# Liver metabolites in male Wistar rats fed high-dose phenytoin for 4 weeks versus control diet

Male Wistar rats received phenytoin at 2400 ppm in their diet for four weeks and were compared with rats on the control diet. Phenytoin is an anticonvulsant that induces hepatic drug-metabolising enzymes through the nuclear receptors CAR and PXR. It lowers circulating thyroid hormone indirectly by speeding their hepatic clearance. Liver extracts were quantified with a targeted metabolomics kit.

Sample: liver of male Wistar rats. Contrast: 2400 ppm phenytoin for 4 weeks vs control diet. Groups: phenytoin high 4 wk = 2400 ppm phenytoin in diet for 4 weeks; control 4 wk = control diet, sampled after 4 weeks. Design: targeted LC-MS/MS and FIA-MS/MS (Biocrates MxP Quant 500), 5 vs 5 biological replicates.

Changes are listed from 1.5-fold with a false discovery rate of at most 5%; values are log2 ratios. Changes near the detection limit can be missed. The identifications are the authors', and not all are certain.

Of 285 compounds compared, none was higher and 3 lower in “phenytoin high 4 wk” than in “control 4 wk”.

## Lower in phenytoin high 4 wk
Taurocholic acid: -1.9, q=0.008; Taurodeoxycholic acid: -1.8, q=0.004; Anserine: -1.5, q=0.02.

A handful of metabolites are lower in the phenytoin group, led by the taurine-conjugated bile acids taurocholic and taurodeoxycholic acid. CAR and PXR activation is known to influence bile acid synthesis and conjugation. Hepatic bile acid levels also vary with feeding state, and the kit is not validated for tissue, so these few changes should be read cautiously.